THO complex subunit 7 (Thoc7) in Rattus norvegicus

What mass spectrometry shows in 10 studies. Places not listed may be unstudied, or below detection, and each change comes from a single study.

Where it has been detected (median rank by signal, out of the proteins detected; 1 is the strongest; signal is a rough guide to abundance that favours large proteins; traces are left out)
• thymus [#1800 of 3800 (1 study)]
• R28 cells [#2500 of 4200 (1 study)]
• heart primordium [#3500 of 7200 (1 study)]
• atrial cardiomyocytes [#2700 of 4400 (1 study)]
• cardiomyocytes [#2900 of 4700 (2 studies, 2600 to 3300)]
• glomerulus [#3400 of 6200 (1 study)]
• heart [#3600 of 6700 (1 study)]
• primitive heart tube [#4000 of 7100 (1 study)]
• bone marrow mesenchymal stromal cells [#4000 of 7300 (1 study)]
• INS-1E cells [#5300 of 10000 (1 study)]

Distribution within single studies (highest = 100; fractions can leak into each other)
• fractions of INS-1E cells: membranes 100, nucleus 44, whole 42, cytoplasm 2

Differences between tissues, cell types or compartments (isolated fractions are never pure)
• cytoplasm vs total lysate — Rattus norvegicus INS-1E cells — 20x lower (n=3)
• membrane fraction vs total lysate — Rattus norvegicus INS-1E cells — 2x higher (n=3)